**KRR1, KRR1 small subunit processome component, Saccharomyces cerevisiae**

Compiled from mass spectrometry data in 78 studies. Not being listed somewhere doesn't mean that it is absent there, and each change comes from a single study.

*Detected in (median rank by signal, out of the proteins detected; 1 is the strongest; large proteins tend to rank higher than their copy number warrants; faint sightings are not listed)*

- cultured cells; rank 1100 of 3300 (67 studies, middle half 820 to 1400)

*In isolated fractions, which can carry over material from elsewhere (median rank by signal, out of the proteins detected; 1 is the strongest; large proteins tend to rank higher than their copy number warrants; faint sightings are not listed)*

- cultured cells, chromatin; rank 290 of 4300 (2 studies)
- cultured cells, pellet fraction (high molecular weight complexes); rank 190 of 830 (1 study)
- cultured cells, 78,000 g pellet; rank 380 of 2800 (1 study)
- cultured cells, 24,000 g pellet; rank 520 of 3400 (1 study)
- cultured cells, insoluble fraction; rank 650 of 3200 (2 studies, 490 to 810)
- cultured cells, nucleus; rank 740 of 3400 (2 studies, 730 to 740)
- cultured cells, 12,000 g pellet; rank 780 of 3600 (1 study)
- cultured cells, 6,000 g pellet; rank 1200 of 4000 (1 study)

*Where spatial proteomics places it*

- nucleus; yeast cells

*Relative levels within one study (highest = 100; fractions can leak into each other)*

- fractions of cultured cells: 78,000 g pellet 100, 24,000 g pellet 83, 12,000 g pellet 57, 6,000 g pellet 44, down to 3,000 g pellet 31

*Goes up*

- Saccharomyces cerevisiae cells; 2 h recovery vs YPE growth, wild type: 1.9x (n=3)

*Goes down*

- wild-type Saccharomyces cerevisiae cells grown in SCD medium; tunicamycin (4 h) vs untreated: 2.2x (n=4)
- wild-type Saccharomyces cerevisiae cells grown in SCD medium; tunicamycin (4 h) vs untreated, in rpn4 deletion cells: 1.9x (n=4)
- Saccharomyces cerevisiae chemostat cultures at dilution rate 0.2 per hour; nitrogen limitation (C/N 30) vs carbon limitation: 1.5x (n=2)
- Saccharomyces cerevisiae chemostat cultures at dilution rate 0.2 per hour; nitrogen limitation (C/N 50) vs carbon limitation: 1.8x (n=2)
- chromatin fraction of alpha-factor G1-arrested Saccharomyces cerevisiae cells; Zeocin vs untreated, in wild-type cells: 1.9x (n=3)
- Saccharomyces cerevisiae cells; 42 °C for 60 min vs 25 °C, Hsf1-depleted Msn2/4-deleted cells: 2x (n=3)
- clarified lysate of Saccharomyces cerevisiae BY4742 cells from log-phase culture; desiccated and rehydrated soluble fraction vs total lysate: 1.5x (n=3)
- whole-cell homogenate of Saccharomyces cerevisiae (strain SSY122) cells grown in SCD medium; 2 ug/ml tunicamycin (3 h) vs untreated: 1.6x (n=3)
- Saccharomyces cerevisiae cells; ethanol vs glucose as carbon source, wild type: 1.6x (n=4)

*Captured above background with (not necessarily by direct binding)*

- anti-GFP pull-downs from rapamycin-treated Saccharomyces cerevisiae cells; eGFP-Atg8 pull-down (wild-type Ede1) vs untagged control: 2.3x (n=4)
- anti-GFP pull-downs from rapamycin-treated Saccharomyces cerevisiae cells; eGFP-Atg8 pull-down (Ede1 AIM mutant) vs untagged control: 3.1x (n=4)
- Saccharomyces cerevisiae eIF2A-TAP strain with catalytic-dead Xrn1 (D206A), grown in YPGlu medium; eIF2A-TAP pull-down vs total lysate input: 22x (n=6)
- anti-Myc pull-downs from Saccharomyces cerevisiae cells; Myc-tagged N-terminal deletion Stm1 pull-down vs control pull-down: quantified only in Stm1 deltaN (n=3)
- TAP pull-downs from Saccharomyces cerevisiae BY4741 cells grown in YPD; Prp43-TAP pull-down vs untagged control pull-down: 28x (n=4)
- GFP-Trap pull-downs from baker's yeast cells; Pwp2-GFP pull-down vs GFP alone, both with empty vector: quantified only in Pwp2 ev (n=4)
- GFP-Trap pull-downs from baker's yeast cells; Pwp2-GFP pull-down vs GFP alone, both with b2-DHFR clogger induced: 28x (n=4)
- GFP-Trap pull-downs from baker's yeast cells; Utp18-GFP pull-down vs GFP alone, both with empty vector: quantified only in Utp18 ev (n=4)
- GFP-Trap pull-downs from baker's yeast cells; Utp18-GFP pull-down vs GFP alone, both with b2-DHFR clogger induced: 9x (n=4)

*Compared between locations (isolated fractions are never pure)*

- Saccharomyces cerevisiae cells expressing Elo3 bait grown in SCD complete medium; Elo3-isolated ER membranes vs whole cell lysate: 3.2x lower (n=3)
- Saccharomyces cerevisiae cells expressing Rtn1 bait grown in SCD complete medium; Rtn1-isolated ER membranes vs whole cell lysate: 3.9x lower (n=3)